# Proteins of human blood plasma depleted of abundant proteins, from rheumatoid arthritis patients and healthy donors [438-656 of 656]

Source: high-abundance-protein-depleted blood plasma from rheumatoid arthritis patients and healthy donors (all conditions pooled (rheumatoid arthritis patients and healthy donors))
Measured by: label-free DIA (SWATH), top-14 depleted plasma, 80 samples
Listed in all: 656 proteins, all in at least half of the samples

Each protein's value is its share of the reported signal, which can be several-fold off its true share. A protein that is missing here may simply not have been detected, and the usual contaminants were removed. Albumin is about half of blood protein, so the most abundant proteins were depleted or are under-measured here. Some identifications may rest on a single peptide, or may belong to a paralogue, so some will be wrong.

| Symbol | Description | Share (ppm) |
| --- | --- | --- |
| NID1 | Nidogen-1 | 32 |
| PGD | 6-phosphogluconate dehydrogenase, decarboxylating | 32 |
| GPI | Glucose-6-phosphate isomerase | 32 |
| P04745 |  | 32 |
| MEGF8 | Multiple epidermal growth factor-like domains protein 8 | 32 |
| RAN | GTP-binding nuclear protein Ran | 32 |
| PSMA4 | Proteasome subunit alpha type-4 | 32 |
| PGAM1 | Phosphoglycerate mutase 1 | 32 |
| PDIA6 | Protein disulfide-isomerase A6 | 31 |
| SERPINA11 | Serpin A11 | 31 |
| TIMP1 | Metalloproteinase inhibitor 1 | 31 |
| CDH2 | Cadherin-2 | 30 |
| LTA4H | Leukotriene A-4 hydrolase | 30 |
| FBLN5 | Fibulin-5 | 30 |
| CTSF | Cathepsin F | 30 |
| TPM3 | Tropomyosin alpha-3 chain | 30 |
| PNP | Purine nucleoside phosphorylase | 30 |
| TXN | Thioredoxin | 30 |
| DPP4 | Dipeptidyl peptidase 4 | 29 |
| CTSZ | Cathepsin Z | 29 |
| ASGR2 | Asialoglycoprotein receptor 2 | 29 |
| P4HB | Protein disulfide-isomerase | 29 |
| CES1 | Liver carboxylesterase 1 | 29 |
| TALDO1 | Transaldolase | 29 |
| MYL6 | Myosin light polypeptide 6 | 29 |
| CAPN1 | Calpain-1 catalytic subunit | 29 |
| IGHV3-72 | Immunoglobulin heavy variable 3-72 | 28 |
| YWHAE | 14-3-3 protein epsilon | 28 |
| ADGRF5 | Adhesion G protein-coupled receptor F5 | 28 |
| FGFR1 | Fibroblast growth factor receptor 1 | 28 |
| AXL | Tyrosine-protein kinase receptor UFO | 28 |
| POTEJ | POTE ankyrin domain family member J | 27 |
| B3GNT2 | N-acetyllactosaminide beta-1,3-N-acetylglucosaminyltransferase 2 | 27 |
| IGHV3-30/IGHV3-30-5 | Immunoglobulin heavy variable 3-30 | 27 |
| OGN | Mimecan | 27 |
| DEFA1/DEFA3 | Neutrophil defensin 1 | 27 |
| NEO1 | Neogenin | 27 |
| ARPC2 | Actin-related protein 2/3 complex subunit 2 | 27 |
| CAPZA1 | F-actin-capping protein subunit alpha-1 | 26 |
| LCN2 | Neutrophil gelatinase-associated lipocalin | 26 |
| SELP | P-selectin | 26 |
| P0DOX3 | Immunoglobulin delta heavy chain | 26 |
| SELENBP1 | Methanethiol oxidase | 26 |
| HBD | Hemoglobin subunit delta | 26 |
| LTF | Lactotransferrin | 25 |
| ITLN1 | Intelectin-1 | 25 |
| FBN1 | Fibrillin-1 | 25 |
| TUBB | Tubulin beta chain | 25 |
| COL1A1 | Collagen alpha-1(I) chain | 25 |
| COL6A1 | Collagen alpha-1(VI) chain | 25 |
| FSTL1 | Follistatin-related protein 1 | 25 |
| CD9 | CD9 antigen | 25 |
| ENO2 | Gamma-enolase | 25 |
| SNED1 | Sushi, nidogen and EGF-like domain-containing protein 1 | 25 |
| CORO1A | Coronin-1A | 25 |
| SFTPB | Pulmonary surfactant-associated protein B | 25 |
| HSP90AA1 | Heat shock protein HSP 90-alpha | 24 |
| RNH1 | Ribonuclease inhibitor | 24 |
| LGALS1 | Galectin-1 | 24 |
| GNPTG | N-acetylglucosamine-1-phosphotransferase subunit gamma | 24 |
| ARHGDIB | Rho GDP-dissociation inhibitor 2 | 24 |
| NOTCH3 | Neurogenic locus notch homolog protein 3 | 24 |
| PCOLCE2 | Procollagen C-endopeptidase enhancer 2 | 24 |
| ADAMTSL4 | ADAMTS-like protein 4 | 24 |
| VCP | Transitional endoplasmic reticulum ATPase | 24 |
| GDI2 | Rab GDP dissociation inhibitor beta | 24 |
| ADGRG6 | Adhesion G-protein coupled receptor G6 | 24 |
| ENPEP | Glutamyl aminopeptidase | 24 |
| ARPC3 | Actin-related protein 2/3 complex subunit 3 | 23 |
| LTBP1 | Latent-transforming growth factor beta-binding protein 1 | 23 |
| AKAP9 | A-kinase anchor protein 9 | 23 |
| KIT | Mast/stem cell growth factor receptor Kit | 23 |
| CR2 | Complement receptor type 2 | 23 |
| BIN2 | Bridging integrator 2 | 22 |
| SH3BGRL | Adapter SH3BGRL | 22 |
| DSC2 | Desmocollin-2 | 22 |
| BPGM | Bisphosphoglycerate mutase | 22 |
| ARF3/ARF1 | ADP-ribosylation factor 3 | 22 |
| CDHR5 | Cadherin-related family member 5 | 22 |
| CPQ | Carboxypeptidase Q | 22 |
| ANGPTL6 | Angiopoietin-related protein 6 | 21 |
| CKM | Creatine kinase M-type | 21 |
| YWHAG | 14-3-3 protein gamma | 21 |
| IGHG3 | Immunoglobulin heavy constant gamma 3 | 21 |
| PCDH18 | Protocadherin-18 | 21 |
| FLT4 | Vascular endothelial growth factor receptor 3 | 21 |
| TKT | Transketolase | 21 |
| TIE1 | Tyrosine-protein kinase receptor Tie-1 | 21 |
| MYL12B/MYL12A | Myosin regulatory light chain 12B | 21 |
| CTSB | Cathepsin B | 21 |
| GSR | Glutathione reductase, mitochondrial | 21 |
| CALM1/CALM2/CALM3 | Calmodulin-1 | 20 |
| PDGFRB | Platelet-derived growth factor receptor beta | 19 |
| PSMA6 | Proteasome subunit alpha type-6 | 19 |
| NCAM2 | Neural cell adhesion molecule 2 | 19 |
| PGLYRP1 | Peptidoglycan recognition protein 1 | 19 |
| UMOD | Uromodulin | 19 |
| FAM20C | Extracellular serine/threonine protein kinase FAM20C | 19 |
| IGHV3-49 | Immunoglobulin heavy variable 3-49 | 19 |
| ISLR | Immunoglobulin superfamily containing leucine-rich repeat protein | 19 |
| CTSC | Dipeptidyl peptidase 1 | 19 |
| ERAP1 | Endoplasmic reticulum aminopeptidase 1 | 19 |
| ARPC1B | Actin-related protein 2/3 complex subunit 1B | 19 |
| LIPC | Hepatic triacylglycerol lipase | 18 |
| TGFB1 | Transforming growth factor beta-1 proprotein | 18 |
| PTPRM | Receptor-type tyrosine-protein phosphatase mu | 18 |
| IGLV3-9 | Immunoglobulin lambda variable 3-9 | 18 |
| CAPNS1 | Calpain small subunit 1 | 18 |
| LGALSL | Galectin-related protein | 17 |
| EHD3 | EH domain-containing protein 3 | 17 |
| GANAB | Neutral alpha-glucosidase AB | 17 |
| HLA-C | HLA class I histocompatibility antigen, C alpha chain | 17 |
| SSC5D | Soluble scavenger receptor cysteine-rich domain-containing protein SSC5D | 17 |
| HSPA4 | Heat shock 70 kDa protein 4 | 17 |
| PLXNB2 | Plexin-B2 | 17 |
| RTN4RL2 | Reticulon-4 receptor-like 2 | 16 |
| TPM1 | Tropomyosin alpha-1 chain | 16 |
| CNTFR | Ciliary neurotrophic factor receptor subunit alpha | 16 |
| FKBP1A | Peptidyl-prolyl cis-trans isomerase FKBP1A | 16 |
| B4GAT1 | Beta-1,4-glucuronyltransferase 1 | 16 |
| PSMB1 | Proteasome subunit beta type-1 | 16 |
| YWHAH | 14-3-3 protein eta | 16 |
| UBA1 | Ubiquitin-like modifier-activating enzyme 1 | 16 |
| TWF2 | Twinfilin-2 | 16 |
| CD248 | Endosialin | 16 |
| SERPINB6 | Serpin B6 | 16 |
| IGLV1-51 | Immunoglobulin lambda variable 1-51 | 16 |
| FAP | Prolyl endopeptidase FAP | 15 |
| GDI1 | Rab GDP dissociation inhibitor alpha | 15 |
| ITGA2 | Integrin alpha-2 | 15 |
| PSMA1 | Proteasome subunit alpha type-1 | 15 |
| F8 | Coagulation factor VIII | 15 |
| RAB7A | Ras-related protein Rab-7a | 15 |
| NPEPPS | Puromycin-sensitive aminopeptidase | 15 |
| SEMA4B | Semaphorin-4B | 15 |
| CNTN4 | Contactin-4 | 15 |
| MPO | Myeloperoxidase | 14 |
| ANTXR2 | Anthrax toxin receptor 2 | 14 |
| MAPRE2 | Microtubule-associated protein RP/EB family member 2 | 14 |
| CAPZB | F-actin-capping protein subunit beta | 14 |
| PLXNB1 | Plexin-B1 | 14 |
| PTPRS | Receptor-type tyrosine-protein phosphatase S | 14 |
| ATF6 | Cyclic AMP-dependent transcription factor ATF-6 alpha | 14 |
| EIF4A1 | Eukaryotic initiation factor 4A-I | 14 |
| AK1 | Adenylate kinase isoenzyme 1 | 14 |
| PEAR1 | Platelet endothelial aggregation receptor 1 | 14 |
| TYMP | Thymidine phosphorylase | 14 |
| PSAP | Prosaposin | 14 |
| ADAMDEC1 | ADAM DEC1 | 13 |
| COL1A2 | Collagen alpha-2(I) chain | 13 |
| EXT1 | Exostosin-1 | 13 |
| CTSA | Lysosomal protective protein | 13 |
| C1QTNF3 | Complement C1q tumor necrosis factor-related protein 3 | 13 |
| NRP2 | Neuropilin-2 | 13 |
| MTPN | Myotrophin | 13 |
| PECAM1 | Platelet endothelial cell adhesion molecule | 13 |
| CNTN3 | Contactin-3 | 13 |
| RHOC | Rho-related GTP-binding protein RhoC | 13 |
| LASP1 | LIM and SH3 domain protein 1 | 13 |
| LAMA2 | Laminin subunit alpha-2 | 13 |
| ACTR2 | Actin-related protein 2 | 13 |
| KPNA2 | Importin subunit alpha-1 | 13 |
| CCL18 | C-C motif chemokine 18 | 12 |
| MGP | Matrix Gla protein | 12 |
| IGKV1-17 | Immunoglobulin kappa variable 1-17 | 12 |
| FHL1 | Four and a half LIM domains protein 1 | 12 |
| PTPN6 | Tyrosine-protein phosphatase non-receptor type 6 | 12 |
| NOTCH2 | Neurogenic locus notch homolog protein 2 | 12 |
| IGLV8-61 | Immunoglobulin lambda variable 8-61 | 12 |
| VSIG4 | V-set and immunoglobulin domain-containing protein 4 | 12 |
| ALAD | Delta-aminolevulinic acid dehydratase | 12 |
| ART3 | Ecto-ADP-ribosyltransferase 3 | 12 |
| PSMA2 | Proteasome subunit alpha type-2 | 11 |
| SCGB3A1 | Secretoglobin family 3A member 1 | 11 |
| ANXA3 | Annexin A3 | 11 |
| IL1R2 | Interleukin-1 receptor type 2 | 11 |
| UGP2 | UTP--glucose-1-phosphate uridylyltransferase | 11 |
| MET | Hepatocyte growth factor receptor | 11 |
| ARHGDIA | Rho GDP-dissociation inhibitor 1 | 11 |
| EEF1A1/EEF1A1P5 | Elongation factor 1-alpha 1 | 11 |
| L1CAM | Neural cell adhesion molecule L1 | 11 |
| EGFR | Epidermal growth factor receptor | 11 |
| PLD4 | 5'-3' exonuclease PLD4 | 11 |
| IGHV5-10-1 | Immunoglobulin heavy variable 5-10-1 | 11 |
| PRDX5 | Peroxiredoxin-5, mitochondrial | 10 |
| ITGA6 | Integrin alpha-6 | 9.9 |
| NRCAM | Neuronal cell adhesion molecule | 9.9 |
| IGHV5-51 | Immunoglobulin heavy variable 5-51 | 9.9 |
| PEBP1 | Phosphatidylethanolamine-binding protein 1 | 9.5 |
| ADAMTSL2 | ADAMTS-like protein 2 | 9.4 |
| PAM | Peptidyl-glycine alpha-amidating monooxygenase | 9.4 |
| STAB1 | Stabilin-1 | 9.3 |
| ANXA5 | Annexin A5 | 9.2 |
| SAR1A | Small COPII coat GTPase SAR1A | 9.1 |
| VASP | Vasodilator-stimulated phosphoprotein | 8.6 |
| ATP1A1 | Sodium/potassium-transporting ATPase subunit alpha-1 | 8.4 |
| ATIC | Bifunctional purine biosynthesis protein ATIC | 8.3 |
| RECK | Reversion-inducing cysteine-rich protein with Kazal motifs | 8.2 |
| TIMP2 | Metalloproteinase inhibitor 2 | 8.1 |
| XPNPEP2 | Xaa-Pro aminopeptidase 2 | 7.8 |
| LDLR | Low-density lipoprotein receptor | 7.8 |
| CD84 | SLAM family member 5 | 7.5 |
| YWHAQ | 14-3-3 protein theta | 7.2 |
| PSMA3 | Proteasome subunit alpha type-3 | 7.2 |
| PSMB5 | Proteasome subunit beta type-5 | 7.1 |
| ABRACL | Costars family protein ABRACL | 7.1 |
| CMPK1 | UMP-CMP kinase | 7 |
| UBE2N | Ubiquitin-conjugating enzyme E2 N | 6.9 |
| DNM1L | Dynamin-1-like protein | 6.9 |
| LAMC1 | Laminin subunit gamma-1 | 6.5 |
| HEXB | Beta-hexosaminidase subunit beta | 6.5 |
| STIP1 | Stress-induced-phosphoprotein 1 | 6.3 |
| LSAMP | Limbic system-associated membrane protein | 6.2 |
| CTSG | Cathepsin G | 5.5 |
| CAND1 | Cullin-associated NEDD8-dissociated protein 1 | 5.5 |
| EEF1G | Elongation factor 1-gamma | 5.1 |
| PDIA4 | Protein disulfide-isomerase A4 | 5 |
| COL3A1 | Collagen alpha-1(III) chain | 4.3 |
| ADGRL4 | Adhesion G protein-coupled receptor L4 | 2.9 |